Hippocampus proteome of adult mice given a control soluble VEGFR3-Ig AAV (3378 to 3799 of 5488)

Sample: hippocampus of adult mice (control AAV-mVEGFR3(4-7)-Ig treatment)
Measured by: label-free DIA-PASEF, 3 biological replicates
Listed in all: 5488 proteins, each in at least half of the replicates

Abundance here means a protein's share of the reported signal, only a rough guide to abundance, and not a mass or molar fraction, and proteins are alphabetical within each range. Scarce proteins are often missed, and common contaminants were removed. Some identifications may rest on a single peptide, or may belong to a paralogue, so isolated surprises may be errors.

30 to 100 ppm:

| Symbol | Accession | Description |
| --- | --- | --- |
| Aatk | Q80YE4 | Serine/threonine-protein kinase LMTK1 |
| Abhd17b | Q7M759 | Alpha/beta hydrolase domain-containing protein 17B |
| Acaca | Q5SWU9 | Acetyl-CoA carboxylase 1 |
| Acp2 | P24638 | Lysosomal acid phosphatase |
| Adcy2 | Q80TL1 | Adenylate cyclase type 2 |
| Aifm3 | Q3TY86 | Apoptosis-inducing factor 3 |
| Akr1b7 | P21300 | Aldo-keto reductase family 1 member B7 |
| Amacr | O09174 | Alpha-methylacyl-CoA racemase |
| Ankrd13d | Q6PD24 | Ankyrin repeat domain-containing protein 13D |
| Anpep | P97449 | Aminopeptidase N |
| Ap3m1 | Q9JKC8 | AP-3 complex subunit mu-1 |
| Arc | Q9WV31 | Activity-regulated cytoskeleton-associated protein |
| Arf1 | P84078 | ADP-ribosylation factor 1 |
| Arfgap2 | Q99K28 | ADP-ribosylation factor GTPase-activating protein 2 |
| Arg2 | O08691 | Arginase-2, mitochondrial |
| Arhgap33 | Q80YF9 | Rho GTPase-activating protein 33 |
| Arhgef18 | Q6P9R4 | Rho guanine nucleotide exchange factor 18 |
| Arpp19 | P56212 | cAMP-regulated phosphoprotein 19 |
| Arvcf | P98203 | Splicing regulator ARVCF |
| Ate1 | Q9Z2A5 | Arginyl-tRNA--protein transferase 1 |
| Atg16l1 | Q8C0J2 | Autophagy-related protein 16-1 |
| Atp9a | O70228 | Probable phospholipid-transporting ATPase IIA |
| Avl9 | Q80U56 | Late secretory pathway protein AVL9 homolog |
| B3gat3 | P58158 | Galactosylgalactosylxylosylprotein 3-beta-glucuronosyltransferase 3 |
| Birc6 | O88738 | Dual E2 ubiquitin-conjugating enzyme/E3 ubiquitin-protein ligase BIRC6 |
| Bmerb1 | Q8R1Y2 | bMERB domain-containing protein 1 |
| Bri3bp | Q8BXV2 | BRI3-binding protein |
| Btf3l4 | Q9CQH7 | Transcription factor BTF3 homolog 4 |
| C1qtnf4 | Q8R066 | Complement C1q tumor necrosis factor-related protein 4 |
| Cad | B2RQC6 | Multifunctional protein CAD |
| Camk1 | Q91YS8 | Calcium/calmodulin-dependent protein kinase type 1 |
| Capg | P24452 | Macrophage-capping protein |
| Carm1 | Q9WVG6 | Histone-arginine methyltransferase CARM1 |
| Cars2 | Q8BYM8 | Probable cysteine--tRNA ligase, mitochondrial |
| Castor2 | Q8CAB8 | Cytosolic arginine sensor for mTORC1 subunit 2 |
| Cbarp | Q66L44 | Voltage-dependent calcium channel beta subunit-associated regulatory protein |
| Cc2d1b | Q8BRN9 | Coiled-coil and C2 domain-containing protein 1B |
| Ccar1 | Q8CH18 | Cell division cycle and apoptosis regulator protein 1 |
| Ccdc85a | Q5SP85 | Coiled-coil domain-containing protein 85A |
| Ccdc88a | Q5SNZ0 | Girdin |
| Ccdc90b | Q8C3X2 | Coiled-coil domain-containing protein 90B, mitochondrial |
| Ccdc93 | Q7TQK5 | Coiled-coil domain-containing protein 93 |
| Ccm2 | Q8K2Y9 | Cerebral cavernous malformations protein 2 homolog |
| Ccs | Q9WU84 | Copper chaperone for superoxide dismutase |
| Ccz1 | Q8C1Y8 | Vacuolar fusion protein CCZ1 homolog |
| Cd2bp2 | Q9CWK3 | CD2 antigen cytoplasmic tail-binding protein 2 |
| Cda | P56389 | Cytidine deaminase |
| Chchd7 | Q8K2Q5 | Coiled-coil-helix-coiled-coil-helix domain-containing protein 7 |
| Ciao2b | Q9D187 | Cytosolic iron-sulfur assembly component 2B |
| Clip3 | B9EHT4 | CAP-Gly domain-containing linker protein 3 |
| Cnot4 | Q8BT14 | CCR4-NOT transcription complex subunit 4 |
| Col1a2 | Q01149 | Collagen alpha-2(I) chain |
| Commd5 | Q8R395 | COMM domain-containing protein 5 |
| Commd6 | Q3V4B5 | COMM domain-containing protein 6 |
| Commd9 | Q8K2Q0 | COMM domain-containing protein 9 |
| Comp/Thbs4 | Q9R0G6 | Cartilage oligomeric matrix protein |
| Cox20 | Q9D7J4 | Cytochrome c oxidase assembly protein COX20, mitochondrial |
| Cpd | O89001 | Carboxypeptidase D |
| Cpsf3 | Q9QXK7 | Cleavage and polyadenylation specificity factor subunit 3 |
| Cpt1c | Q8BGD5 | Palmitoyl thioesterase CPT1C |
| Cracd | Q5PR69 | Capping protein-inhibiting regulator of actin dynamics |
| Creg1 | O88668 | Protein CREG1 |
| Creld2 | Q9CYA0 | Protein disulfide isomerase Creld2 |
| Crhbp | Q60571 | Corticotropin-releasing factor-binding protein |
| Cryzl2 | Q3UNZ8 | Quinone oxidoreductase-like protein 2 |
| Csnk1a1 | Q8BK63 | Casein kinase I isoform alpha |
| Csnk1e | Q9JMK2 | Casein kinase I isoform epsilon |
| Csnk1g2/Csnk1g3 | Q8BVP5 | Casein kinase I isoform gamma-2 |
| Csnk1g3 | Q8C4X2 | Casein kinase I isoform gamma-3 |
| Cspg4 | Q8VHY0 | Chondroitin sulfate proteoglycan 4 |
| Cstf2 | Q8BIQ5 | Cleavage stimulation factor subunit 2 |
| Ctsf | Q9R013 | Cathepsin F |
| Cyb5r4 | Q3TDX8 | Cytochrome b5 reductase 4 |
| Dbndd2 | Q9CRD4 | Dysbindin domain-containing protein 2 |
| Dcn | P28654 | Decorin |
| Dcun1d2 | Q8BZJ7 | DCN1-like protein 2 |
| Ddhd2 | Q80Y98 | Triacylglycerol hydrolase DDHD2 |
| Ddn | Q80TS7 | Dendrin |
| Degs1 | O09005 | Sphingolipid delta(4)-desaturase DES1 |
| Dis3l2 | Q8CI75 | DIS3-like exonuclease 2 |
| Dnal1 | Q05A62 | Dynein axonemal light chain 1 |
| Efr3a | Q8BG67 | Protein EFR3 homolog A |
| Eif1 | P48024 | Eukaryotic translation initiation factor 1 |
| Eif4g3 | Q80XI3 | Eukaryotic translation initiation factor 4 gamma 3 |
| Eif5b | Q05D44 | Eukaryotic translation initiation factor 5B |
| Elp3 | Q9CZX0 | Elongator complex protein 3 |
| Eml4 | Q3UMY5 | Echinoderm microtubule-associated protein-like 4 |
| Eps8 | Q08509 | Epidermal growth factor receptor kinase substrate 8 |
| Erlec1 | Q8VEH8 | Endoplasmic reticulum lectin 1 |
| Ermp1 | Q3UVK0 | Endoplasmic reticulum metallopeptidase 1 |
| Fads2 | Q9Z0R9 | Acyl-CoA 6-desaturase |
| Fahd1 | Q8R0F8 | Oxaloacetate tautomerase FAHD1, mitochondrial |
| Fam162a | Q9D6U8 | Protein FAM162A |
| Fbxl20 | Q9CZV8 | F-box/LRR-repeat protein 20 |
| Fcsk | Q7TMC8 | L-fucose kinase |
| Ferry3 | Q91YN0 | FERRY endosomal RAB5 effector complex subunit 3 |
| Fibp | Q9JI19 | Acidic fibroblast growth factor intracellular-binding protein |
| Fkbp15 | Q6P9Q6 | FK506-binding protein 15 |
| Flii | Q9JJ28 | Protein flightless-1 homolog |
| Flrt3 | Q8BGT1 | Leucine-rich repeat transmembrane protein FLRT3 |
| Fmn2 | Q9JL04 | Formin-2 |
| Fmr1 | P35922 | Fragile X messenger ribonucleoprotein 1 |
| Folh1 | O35409 | Glutamate carboxypeptidase 2 |
| Fuca1 | Q99LJ1 | Tissue alpha-L-fucosidase |
| Gabarapl1 | Q8R3R8 | Gamma-aminobutyric acid receptor-associated protein-like 1 |
| Gabra4 | Q9D6F4 | Gamma-aminobutyric acid receptor subunit alpha-4 |
| Gadd45gip1 | Q9CR59 | Large ribosomal subunit protein mL64 |
| Galm | Q8K157 | Galactose mutarotase |
| Gan | Q8CA72 | Gigaxonin |
| Gar1 | Q9CY66 | H/ACA ribonucleoprotein complex subunit 1 |
| Garem1 | Q3UFT3 | GRB2-associated and regulator of MAPK protein |
| Gatc | Q8CBY0 | Glutamyl-tRNA(Gln) amidotransferase subunit C, mitochondrial |
| Gatm | Q9D964 | Glycine amidinotransferase, mitochondrial |
| Gcn1 | E9PVA8 | Stalled ribosome sensor GCN1 |
| Gde1 | Q9JL56 | Glycerophosphodiester phosphodiesterase 1 |
| Gfpt1 | P47856 | Glutamine--fructose-6-phosphate aminotransferase [isomerizing] 1 |
| Glb1 | P23780 | Beta-galactosidase |
| Glcci1 | Q8K3I9 | Glucocorticoid-induced transcript 1 protein |
| Glipr2 | Q9CYL5 | Golgi-associated plant pathogenesis-related protein 1 |
| Glyr1 | Q922P9 | Cytokine-like nuclear factor N-PAC |
| Gnb3 | Q61011 | Guanine nucleotide-binding protein G(I)/G(S)/G(T) subunit beta-3 |
| Gnb4 | P29387 | Guanine nucleotide-binding protein subunit beta-4 |
| Gng10 | Q9CXP8 | Guanine nucleotide-binding protein G(I)/G(S)/G(O) subunit gamma-10 |
| Gprin3 | Q8BWS5 | G protein-regulated inducer of neurite outgrowth 3 |
| Grsf1 | Q8C5Q4 | G-rich sequence factor 1 |
| Gsdme | Q9Z2D3 | Gasdermin-E |
| Gtf2a1 | Q99PM3 | Transcription initiation factor IIA subunit 1 |
| Hip1 | Q8VD75 | Huntingtin-interacting protein 1 |
| Hmgcs2 | P54869 | Hydroxymethylglutaryl-CoA synthase, mitochondrial |
| Hsd11b1 | P50172 | 11-beta-hydroxysteroid dehydrogenase 1 |
| Hspa13 | Q8BM72 | Heat shock 70 kDa protein 13 |
| Htatip2 | Q9Z2G9 | Protein HTATIP2 |
| Iah1 | Q9DB29 | Isoamyl acetate-hydrolyzing esterase 1 homolog |
| Insyn2a | Q3USH1 | Inhibitory synaptic factor 2A |
| Isyna1 | Q9JHU9 | Inositol-3-phosphate synthase 1 |
| Iws1 | Q8C1D8 | Protein IWS1 homolog |
| Jagn1 | Q5XKN4 | Protein jagunal homolog 1 |
| Jcad | Q5DTX6 | Junctional cadherin 5-associated protein |
| Kcnip2 | Q9JJ69 | A-type potassium channel modulatory protein KCNIP2 |
| Kdm3b | Q6ZPY7 | Lysine-specific demethylase 3B |
| Khdrbs2 | Q9WU01 | KH domain-containing, RNA-binding, signal transduction-associated protein 2 |
| Kif5a | P33175 | Kinesin heavy chain isoform 5A |
| Kifbp | Q6ZPU9 | KIF-binding protein |
| Klc3 | Q91W40 | Kinesin light chain 3 |
| Kpna6 | O35345 | Importin subunit alpha-7 |
| Lama1 | P19137 | Laminin subunit alpha-1 |
| Lamtor2 | Q9JHS3 | Ragulator complex protein LAMTOR2 |
| Lamtor5 | Q9D1L9 | Ragulator complex protein LAMTOR5 |
| Lars2 | Q8VDC0 | Probable leucine--tRNA ligase, mitochondrial |
| Lemd3 | Q9WU40 | Inner nuclear membrane protein Man1 |
| Lima1 | Q9ERG0 | LIM domain and actin-binding protein 1 |
| Lims1 | Q99JW4 | LIM and senescent cell antigen-like-containing domain protein 1 |
| Lpp | Q8BFW7 | Lipoma-preferred partner homolog |
| Lrrfip2 | Q91WK0 | Leucine-rich repeat flightless-interacting protein 2 |
| Lsm1 | Q8VC85 | U6 snRNA-associated Sm-like protein LSm1 |
| Lsm6 | P62313 | U6 snRNA-associated Sm-like protein LSm6 |
| Luc7l | Q9CYI4 | Putative RNA-binding protein Luc7-like 1 |
| M6pr | P24668 | Cation-dependent mannose-6-phosphate receptor |
| Man2c1 | Q91W89 | Alpha-mannosidase 2C1 |
| Mapk10 | Q61831 | Mitogen-activated protein kinase 10 |
| Mark4 | Q8CIP4 | MAP/microtubule affinity-regulating kinase 4 |
| Mast1 | Q9R1L5 | Microtubule-associated serine/threonine-protein kinase 1 |
| Mcam | Q8R2Y2 | Cell surface glycoprotein MUC18 |
| Mcts1 | Q9DB27 | Malignant T-cell-amplified sequence 1 |
| Mef2d | Q63943 | Myocyte-specific enhancer factor 2D |
| Minpp1 | Q9Z2L6 | Multiple inositol polyphosphate phosphatase 1 |
| Mlc1 | Q8VHK5 | Membrane protein MLC1 |
| Mlst8 | Q9DCJ1 | Target of rapamycin complex subunit LST8 |
| Mob1b/Mob1a | Q8BPB0 | MOB kinase activator 1B |
| Mocs2 | Q9Z223 | Molybdopterin synthase catalytic subunit |
| Mrpl10 | Q3TBW2 | Large ribosomal subunit protein uL10m |
| Mrpl19 | Q9D338 | Large ribosomal subunit protein bL19m |
| Mrpl28 | Q9D1B9 | Large ribosomal subunit protein bL28m |
| Mrpl3 | Q99N95 | Large ribosomal subunit protein uL3m |
| Mrpl43 | Q99N89 | Large ribosomal subunit protein mL43 |
| Mrpl47 | Q8K2Y7 | Large ribosomal subunit protein uL29m |
| Mrps11 | Q9DCA2 | Small ribosomal subunit protein uS11m |
| Mrps5 | Q99N87 | Small ribosomal subunit protein uS5m |
| Mrps7 | Q80X85 | Small ribosomal subunit protein uS7m |
| Mtrex | Q9CZU3 | Exosome RNA helicase MTR4 |
| Mycbp2 | Q7TPH6 | E3 ubiquitin-protein ligase MYCBP2 |
| Naa50 | Q6PGB6 | N-alpha-acetyltransferase 50 |
| Nacad | Q5SWP3 | NAC-alpha domain-containing protein 1 |
| Naga | Q9QWR8 | Alpha-N-acetylgalactosaminidase |
| Naip5 | Q9R016 | Baculoviral IAP repeat-containing protein 1e |
| Nanp | Q9CPT3 | N-acylneuraminate-9-phosphatase |
| Ncbp1 | Q3UYV9 | Nuclear cap-binding protein subunit 1 |
| Ncor1 | Q60974 | Nuclear receptor corepressor 1 |
| Ndufaf5 | A2APY7 | Arginine-hydroxylase NDUFAF5, mitochondrial |
| Nek7 | Q9ES74 | Serine/threonine-protein kinase Nek7 |
| Nek9 | Q8K1R7 | Serine/threonine-protein kinase Nek9 |
| Neo1 | P97798 | Neogenin |
| Nifk | Q91VE6 | MKI67 FHA domain-interacting nucleolar phosphoprotein |
| Nipa1 | Q8BHK1 | Magnesium transporter NIPA1 |
| Nop56 | Q9D6Z1 | Nucleolar protein 56 |
| Npepl1 | Q6NSR8 | Probable aminopeptidase NPEPL1 |
| Nqo2 | Q9JI75 | Ribosyldihydronicotinamide dehydrogenase [quinone] |
| Nr2f2/Nr2f6/Nr2f1 | P43135 | COUP transcription factor 2 |
| Nrp2 | O35375 | Neuropilin-2 |
| Nt5c1a | A3KFX0 | Cytosolic 5'-nucleotidase 1A |
| Nudt4 | Q8R2U6 | Diphosphoinositol polyphosphate phosphohydrolase 2 |
| Nudt5 | Q9JKX6 | ADP-sugar pyrophosphatase |
| Nup54 | Q8BTS4 | Nuclear pore complex protein Nup54 |
| Nup58 | Q8R332 | Nucleoporin p58/p45 |
| Nup98 | Q6PFD9 | Nuclear pore complex protein Nup98-Nup96 |
| Ogfr | Q99PG2 | Opioid growth factor receptor |
| Ogfrl1 | Q8VE52 | Opioid growth factor receptor-like protein 1 |
| Oxsm | Q9D404 | 3-oxoacyl-[acyl-carrier-protein] synthase, mitochondrial |
| P33monox | Q9DBN4 | Putative monooxygenase p33MONOX |
| Paf1 | Q8K2T8 | RNA polymerase II-associated factor 1 homolog |
| Pak5 | Q8C015 | Serine/threonine-protein kinase PAK 5 |
| Pars2 | Q8CFI5 | Probable proline--tRNA ligase, mitochondrial |
| Pde4dip | Q80YT7 | Myomegalin |
| Pdlim3 | O70209 | PDZ and LIM domain protein 3 |
| Pdlim4 | P70271 | PDZ and LIM domain protein 4 |
| Pex19 | Q8VCI5 | Peroxisomal biogenesis factor 19 |
| Pex5 | O09012 | Peroxisomal targeting signal 1 receptor |
| Phaf1 | Q922R1 | Phagosome assembly factor 1 |
| Phkb | Q7TSH2 | Phosphorylase b kinase regulatory subunit beta |
| Phospho1 | Q8R2H9 | Phosphoethanolamine/phosphocholine phosphatase |
| Pigs | Q6PD26 | GPI-anchor transamidase component PIGS |
| Pik3r2 | O08908 | Phosphatidylinositol 3-kinase regulatory subunit beta |
| Pip5k1a | P70182 | Phosphatidylinositol 4-phosphate 5-kinase type-1 alpha |
| Pithd1 | Q8BWR2 | PITH domain-containing protein 1 |
| Pkig | O70139 | cAMP-dependent protein kinase inhibitor gamma |
| Plbd2 | Q3TCN2 | Putative phospholipase B-like 2 |
| Plekha2 | Q9ERS5 | Pleckstrin homology domain-containing family A member 2 |
| Pnck | Q9QYK9 | Calcium/calmodulin-dependent protein kinase type 1B |
| Polr2a | P08775 | DNA-directed RNA polymerase II subunit RPB1 |
| Polr2c | P97760 | DNA-directed RNA polymerase II subunit RPB3 |
| Ppp1r16a | Q923M0 | Protein phosphatase 1 regulatory subunit 16A |
| Ppp2r2c | Q8BG02 | Serine/threonine-protein phosphatase 2A 55 kDa regulatory subunit B gamma isoform |
| Pptc7 | Q6NVE9 | Protein phosphatase PTC7 homolog |
| Prkci | Q62074 | Protein kinase C iota type |
| Prrt2 | E9PUL5 | Proline-rich transmembrane protein 2 |
| Psd | Q5DTT2 | PH and SEC7 domain-containing protein 1 |
| Psmb8 | P28063 | Proteasome subunit beta type-8 |
| Psme3 | P61290 | Proteasome activator complex subunit 3 |
| Psme3ip1 | Q91WE2 | PSME3-interacting protein |
| Ptn | P63089 | Pleiotrophin |
| Ptpn1 | P35821 | Tyrosine-protein phosphatase non-receptor type 1 |
| Ptpn9 | O35239 | Tyrosine-protein phosphatase non-receptor type 9 |
| Ptprf | A2A8L5 | Receptor-type tyrosine-protein phosphatase F |
| Q9D7E4 | Q9D7E4 | UPF0449 protein C19orf25 homolog |
| Qrsl1 | Q9CZN8 | Glutamyl-tRNA(Gln) amidotransferase subunit A, mitochondrial |
| Qtrt1 | Q9JMA2 | Queuine tRNA-ribosyltransferase catalytic subunit 1 |
| R3hdm2 | Q80TM6 | R3H domain-containing protein 2 |
| Ralb | Q9JIW9 | Ras-related protein Ral-B |
| Ralgapa1 | Q6GYP7 | Ral GTPase-activating protein subunit alpha-1 |
| Rbfox2/Rbfox1 | Q8BP71 | RNA binding protein fox-1 homolog 2 |
| Rbm42 | Q91V81 | RNA-binding protein 42 |
| Rbsn | Q80Y56 | Rabenosyn-5 |
| Reps1 | O54916 | RalBP1-associated Eps domain-containing protein 1 |
| Retreg3 | Q9CQV4 | Reticulophagy regulator 3 |
| Ric8a | Q3TIR3 | Chaperone Ric-8A |
| Rims2 | Q9EQZ7 | Regulating synaptic membrane exocytosis protein 2 |
| Rmnd1 | Q8CI78 | Required for meiotic nuclear division protein 1 homolog |
| Robo1 | O89026 | Roundabout homolog 1 |
| Robo2 | Q7TPD3 | Roundabout homolog 2 |
| Rpap3 | Q9D706 | RNA polymerase II-associated protein 3 |
| Rpgr | Q9R0X5 | X-linked retinitis pigmentosa GTPase regulator |
| Rps27 | Q6ZWU9 | Small ribosomal subunit protein eS27 |
| Rps6ka5 | Q8C050 | Ribosomal protein S6 kinase alpha-5 |
| Rras2 | P62071 | Ras-related protein R-Ras2 |
| RtcA | Q9D7H3 | RNA 3'-terminal phosphate cyclase |
| Ryr1/Ryr2 | E9PZQ0 | Ryanodine receptor 1 |
| S100a10 | P08207 | Protein S100-A10 |
| Sar1a | P36536 | Small COPII coat GTPase SAR1A |
| Scn2b | Q56A07 | Sodium channel regulatory subunit beta-2 |
| Scyl1 | Q9EQC5 | N-terminal kinase-like protein |
| Sdf4 | Q61112 | 45 kDa calcium-binding protein |
| Sec61b | Q9CQS8 | Protein transport protein Sec61 subunit beta |
| Sel1l | Q9Z2G6 | Protein sel-1 homolog 1 |
| Serpinb1b/Serpinb1a | Q8VHP7 | Leukocyte elastase inhibitor B |
| Sf3a2 | Q62203 | Splicing factor 3A subunit 2 |
| Sgpl1 | Q8R0X7 | Sphingosine-1-phosphate lyase 1 |
| Sipa1 | P46062 | Signal-induced proliferation-associated protein 1 |
| Slc20a2 | Q80UP8 | Sodium-dependent phosphate transporter 2 |
| Slc39a12 | Q5FWH7 | Zinc transporter ZIP12 |
| Smarca2 | Q6DIC0 | SWI/SNF-related matrix-associated actin-dependent regulator of chromatin subfamily A member 2 |
| Smarcb1 | Q9Z0H3 | SWI/SNF-related matrix-associated actin-dependent regulator of chromatin subfamily B member 1 |
| Smim20 | D3Z7Q2 | Small integral membrane protein 20 |
| Snap23 | O09044 | Synaptosomal-associated protein 23 |
| Sod3 | O09164 | Extracellular superoxide dismutase [Cu-Zn] |
| Sorcs3 | Q8VI51 | VPS10 domain-containing receptor SorCS3 |
| Sorl1 | O88307 | Sortilin-related receptor |
| Spata2l | Q8BNN1 | Spermatogenesis-associated protein 2-like protein |
| Specc1l | Q2KN98 | Cytospin-A |
| Spin1 | Q61142 | Spindlin-1 |
| Spns1 | Q8R0G7 | Protein spinster homolog 1 |
| Sqor | Q9R112 | Sulfide:quinone oxidoreductase, mitochondrial |
| Srprb | P47758 | Signal recognition particle receptor subunit beta |
| Srsf6 | Q3TWW8 | Serine/arginine-rich splicing factor 6 |
| Ssrp1 | Q08943 | FACT complex subunit SSRP1 |
| Stat1 | P42225 | Signal transducer and activator of transcription 1 |
| Stk32c | Q8QZV4 | Serine/threonine-protein kinase 32C |
| Sugp2 | Q8CH09 | SURP and G-patch domain-containing protein 2 |
| Supv3l1 | Q80YD1 | ATP-dependent RNA helicase SUPV3L1, mitochondrial |
| Surf4 | Q64310 | Surfeit locus protein 4 |
| Syt11 | Q9R0N3 | Synaptotagmin-11 |
| Tab1 | Q8CF89 | TGF-beta-activated kinase 1 and MAP3K7-binding protein 1 |
| Tango2 | P54797 | Transport and Golgi organization 2 homolog |
| Taok2 | Q6ZQ29 | Serine/threonine-protein kinase TAO2 |
| Tbl1x | Q9QXE7 | F-box-like/WD repeat-containing protein TBL1X |
| Tceal5 | Q8CCT4 | Transcription elongation factor A protein-like 5 |
| Tgfb1i1 | Q62219 | Transforming growth factor beta-1-induced transcript 1 protein |
| Tiam1 | Q60610 | Rho guanine nucleotide exchange factor TIAM1 |
| Tmem9b | Q9JJR8 | Transmembrane protein 9B |
| Tnc | Q80YX1 | Tenascin |
| Tnpo2 | Q99LG2 | Transportin-2 |
| Traf3 | Q60803 | TNF receptor-associated factor 3 |
| Trappc2 | Q9CQP2 | Trafficking protein particle complex subunit 2 |
| Trp53i11 | Q4QQM4 | Tumor protein p53-inducible protein 11 |
| Tshr | P47750 | Thyrotropin receptor |
| Tspan7 | Q62283 | Tetraspanin-7 |
| Ttc39c | Q8VE09 | Tetratricopeptide repeat protein 39C |
| Tub | P50586 | Tubby protein |
| Tusc2 | Q9WVF8 | Tumor suppressor candidate 2 |
| Txlna | Q6PAM1 | Alpha-taxilin |
| Ubald1 | Q6P3B2 | UBA-like domain-containing protein 1 |
| Ubap2 | Q91VX2 | Ubiquitin-associated protein 2 |
| Ube2a | Q9Z255 | Ubiquitin-conjugating enzyme E2 A |
| Ubl7 | Q91W67 | Ubiquitin-like protein 7 |
| Ubtf | P25976 | Nucleolar transcription factor 1 |
| Uckl1 | Q91YL3 | Uridine-cytidine kinase-like 1 |
| Uprt | B1AVZ0 | Uracil phosphoribosyltransferase homolog |
| Usp46 | P62069 | Ubiquitin carboxyl-terminal hydrolase 46 |
| Vps39 | Q8R5L3 | Vam6/Vps39-like protein |
| Vps41 | Q5KU39 | Vacuolar protein sorting-associated protein 41 homolog |
| Vti1b | O88384 | Vesicle transport through interaction with t-SNAREs homolog 1B |
| Wasf3 | Q8VHI6 | Actin-binding protein WASF3 |
| Washc4 | Q3UMB9 | WASH complex subunit 4 |
| Wbp11 | Q923D5 | WW domain-binding protein 11 |
| Wdr41 | Q3UDP0 | WD repeat-containing protein 41 |
| Xpnpep3 | B7ZMP1 | Xaa-Pro aminopeptidase 3 |
| Yod1 | Q8CB27 | Ubiquitin thioesterase OTU1 |
| Zc3h14 | Q8BJ05 | Zinc finger CCCH domain-containing protein 14 |
| Zeb2 | Q9R0G7 | Zinc finger E-box-binding homeobox 2 |
| Zer1 | Q80ZJ6 | Protein zer-1 homolog |
| Zfand6 | Q9DCH6 | AN1-type zinc finger protein 6 |
| Zfyve1 | Q810J8 | Zinc finger FYVE domain-containing protein 1 |
| Znf207 | Q9JMD0 | BUB3-interacting and GLEBS motif-containing protein ZNF207 |
| Znf365 | Q8BG89 | Protein ZNF365 |

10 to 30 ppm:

| Symbol | Accession | Protein |
| --- | --- | --- |
| Abca2 | P41234 | ATP-binding cassette sub-family A member 2 |
| Adck1 | Q9D0L4 | AarF domain-containing protein kinase 1 |
| Ag2 | Q3UPL5 | Uncharacterized protein C11orf96 homolog |
| Ahdc1 | Q6PAL7 | Transcription factor Gibbin |
| Ahsg | P29699 | Alpha-2-HS-glycoprotein |
| Akt1 | P31750 | RAC-alpha serine/threonine-protein kinase |
| Ankrd34b | Q3UUF8 | Ankyrin repeat domain-containing protein 34B |
| Apc | Q61315 | Adenomatous polyposis coli protein |
| Arf3 | P61205 | ADP-ribosylation factor 3 |
| Arhgap30/Arhgap33/Arhgap32 | Q640N3 | Rho GTPase-activating protein 30 |
| Atl2 | Q6PA06 | Atlastin-2 |
| Atxn7l3b | Q3UD01 | Ataxin-7-like protein 3B |
| Babam1 | Q3UI43 | BRISC and BRCA1-A complex member 1 |
| Bud31 | Q6PGH1 | Protein BUD31 homolog |
| Cbs | Q91WT9 | Cystathionine beta-synthase |
| Clic1 | Q9Z1Q5 | Chloride intracellular channel protein 1 |
| Creb1 | Q01147 | Cyclic AMP-responsive element-binding protein 1 |
| Crybb1 | Q9WVJ5 | Beta-crystallin B1 |
| Cul4b | A2A432 | Cullin-4B |
| Dact3 | Q0PHV7 | Dapper homolog 3 |
| Ddx46 | Q569Z5 | Probable ATP-dependent RNA helicase DDX46 |
| Dhx30 | Q99PU8 | ATP-dependent RNA helicase DHX30 |
| Dpm3 | Q9D1Q4 | Dolichol-phosphate mannosyltransferase subunit 3 |
| Elac1 | Q8VEB6 | Zinc phosphodiesterase ELAC protein 1 |
| Flad1 | Q8R123 | FAD synthase |
| Gabra3 | P26049 | Gamma-aminobutyric acid receptor subunit alpha-3 |
| Galnt17 | Q7TT15 | Polypeptide N-acetylgalactosaminyltransferase 17 |
| Ggact | Q923B0 | Gamma-glutamylaminecyclotransferase |
| Gramd1b | Q80TI0 | Protein Aster-B |
| Hars2 | Q99KK9 | Histidine--tRNA ligase, mitochondrial |
| Igsf9b | E9PZ19 | Protein turtle homolog B |
| Irgm1 | Q60766 | Immunity-related GTPase family M protein 1 |
| Irs2 | P81122 | Insulin receptor substrate 2 |
| Itgam | P05555 | Integrin alpha-M |
| Lama4 | P97927 | Laminin subunit alpha-4 |
| Lrp1b | Q9JI18 | Low-density lipoprotein receptor-related protein 1B |
| Luc7l3 | Q5SUF2 | Luc7-like protein 3 |
| Marcksl1 | P28667 | MARCKS-related protein |
| Mboat7 | Q8CHK3 | Membrane-bound acylglycerophosphatidylinositol O-acyltransferase MBOAT7 |
| Mia2 | Q91ZV0 | Melanoma inhibitory activity protein 2 |
| Mtres1 | Q9CQF4 | Mitochondrial transcription rescue factor 1 |
| Mycbp | Q9EQS3 | c-Myc-binding protein |
| Nlrx1 | Q3TL44 | NLR family member X1 |
| Ntng2 | Q8R4F1 | Netrin-G2 |
| Pacsin3 | Q99JB8 | Protein kinase C and casein kinase II substrate protein 3 |
| Pdlim7 | Q3TJD7 | PDZ and LIM domain protein 7 |
| Peg3 | Q3URU2 | Paternally-expressed gene 3 protein |
| Pet117 | P0DJF2 | Protein PET117 homolog, mitochondrial |
| Pla2g7 | Q60963 | Platelet-activating factor acetylhydrolase |
| Ppox | P51175 | Protoporphyrinogen oxidase |
| Ppp1r13b | Q62415 | Apoptosis-stimulating of p53 protein 1 |
| Ppp1r16b | Q8VHQ3 | Protein phosphatase 1 regulatory inhibitor subunit 16B |
| Ptpmt1 | Q66GT5 | Phosphatidylglycerophosphatase and protein-tyrosine phosphatase 1 |
| Q5EBG8 | Q5EBG8 | Uncharacterized protein C1orf50 homolog |
| Rars2 | Q3U186 | Probable arginine--tRNA ligase, mitochondrial |
| Reep1 | Q8BGH4 | Receptor expression-enhancing protein 1 |
| Rpa3 | Q9CQ71 | Replication protein A 14 kDa subunit |
| Rragc | Q99K70 | Ras-related GTP-binding protein C |
| Rundc3b | Q6PDC0 | RUN domain-containing protein 3B |
| Sash1 | P59808 | SAM and SH3 domain-containing protein 1 |
| Satb1/Satb2 | Q60611 | DNA-binding protein SATB1 |
| Sec16a | E9QAT4 | Protein transport protein Sec16A |
| Slitrk1 | Q810C1 | SLIT and NTRK-like protein 1 |
| Sntb2 | Q61235 | Beta-2-syntrophin |
| Snx32 | Q80ZJ7 | Sorting nexin-32 |
| Snx7 | Q9CY18 | Sorting nexin-7 |
| Sorbs3 | Q9R1Z8 | Vinexin |
| Stk25 | Q9Z2W1 | Serine/threonine-protein kinase 25 |
| Stk26/Stk24 | Q99JT2 | Serine/threonine-protein kinase 26 |
| Stom | P54116 | Stomatin |
| Thrap3 | Q569Z6 | Thyroid hormone receptor-associated protein 3 |
| Tmem43 | Q9DBS1 | Transmembrane protein 43 |
| Tnpo3 | Q6P2B1 | Transportin-3 |
| Ttpal | Q9D3D0 | Alpha-tocopherol transfer protein-like |
| Txnrd2 | Q9JLT4 | Thioredoxin reductase 2, mitochondrial |
| Uqcc1 | Q9CWU6 | Ubiquinol-cytochrome c reductase complex assembly factor 1 |
| Wdr12 | Q9JJA4 | Ribosome biogenesis protein WDR12 |
| Zbtb20 | Q8K0L9 | Zinc finger and BTB domain-containing protein 20 |
| Znrf2 | Q71FD5 | E3 ubiquitin-protein ligase ZNRF2 |